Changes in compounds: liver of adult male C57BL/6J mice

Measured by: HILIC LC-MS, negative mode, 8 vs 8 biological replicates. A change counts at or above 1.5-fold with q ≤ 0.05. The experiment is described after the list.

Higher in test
3-Phosphoglyceric acid: 8.3x, 8/8 agree; Oleic acid: 3.6x, 8/8 agree; Citrulline: 3.3x, 8/8 agree; Aspartic acid: 2.9x, 8/8 agree; Palmitic acid: 2.7x, 8/8 agree; ATP: 2.6x, 8/8 agree; Stearic acid: 2.5x, 8/8 agree; Malic acid: 1.9x, 8/8 agree; Phosphocreatine: 1.9x, 8/8 agree; Citric acid: 1.5x, 8/8 agree.

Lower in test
Xanthosine: 36x, 8/8 agree; Xanthine: 19x, 8/8 agree; Uridine: 7.3x, 8/8 agree; Uracil: 6.8x, 8/8 agree; Succinic acid: 3.3x, 8/8 agree; Lactic acid: 2.4x, 8/8 agree; Ribulose 5-phosphate or Ribose 5-phosphate: 2.4x, 8/8 agree; Glycerol 3-phosphate: 2.2x, 8/8 agree; Adenine: 1.9x, 8/8 agree; Phenylalanine: 1.9x, 8/8 agree; Proline: 1.9x, 8/8 agree; Acetoacetic acid: 1.8x, 8/8 agree; AMP: 1.7x, 8/8 agree; Tryptophan: 1.7x, 8/8 agree; myo-Inositol: 1.6x, 8/8 agree; Asparagine: 1.6x, 8/8 agree.
Tyrosine: 1.5x, 8/8 agree; Hexose phosphate: 1.5x, 8/8 agree.

The comparison: continuous isoflurane anesthesia vs cervical dislocation. Livers of fasted adult male C57BL/6J mice were removed either under continuous isoflurane anesthesia, with circulation intact, or after cervical dislocation. Samples were frozen in liquid nitrogen within about three minutes and analysed by HILIC LC-MS in negative mode. Isoflurane is an inhaled general anesthetic.

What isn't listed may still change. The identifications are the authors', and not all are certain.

Xanthosine, xanthine, uridine and uracil are much lower under continuous isoflurane, together with lactate and succinate. ATP, 3-phosphoglycerate, malate and citrate are higher. These differences point to nucleotide breakdown and anaerobic metabolism in livers collected after death. Free fatty acids such as oleic, palmitic and stearic acid are also higher under isoflurane.